mtd – Mustard, isoform V, Drosophila melanogaster

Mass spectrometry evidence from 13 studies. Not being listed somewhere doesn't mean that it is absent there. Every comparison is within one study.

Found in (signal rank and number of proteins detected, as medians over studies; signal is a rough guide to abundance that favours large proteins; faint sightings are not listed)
• prepupa; no. 500 of 6900 (1 study)
• head; no. 940 of 5300 (3 studies, 460 to 980)
• male accessory gland; no. 820 of 1600 (1 study)
• S2R+ cells; no. 1300 of 4200 (1 study)
• larva; no. 1800 of 5100 (2 studies, 440 to 3200)
• midgut; no. 1200 of 1900 (2 studies, 950 to 1500)
• testis; no. 2400 of 5700 (1 study)

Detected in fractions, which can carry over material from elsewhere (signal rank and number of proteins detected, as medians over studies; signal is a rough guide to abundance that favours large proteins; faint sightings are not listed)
• brain, mitochondria; no. 260 of 2000 (1 study)

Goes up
• fat body of third instar Drosophila melanogaster larvae | POLγ exonuclease-deficient mtDNA mutator vs tamas wild-type control | 2.9× (n=4)
• dissected guts of adult female Drosophila melanogaster | P. entomophila infection (16 h) vs uninfected | 1.9× (n=5)
• indirect flight muscles of adult Drosophila melanogaster | salm knockdown vs wild type | 2.5× (n=2)

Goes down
• Drosophila S2R+ cells | Virilizer knockdown vs lacZ control knockdown | 1.9× (n=4)

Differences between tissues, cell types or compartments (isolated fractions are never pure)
• Drosophila melanogaster | jump muscle vs flight muscle | 1.5× higher (n=2)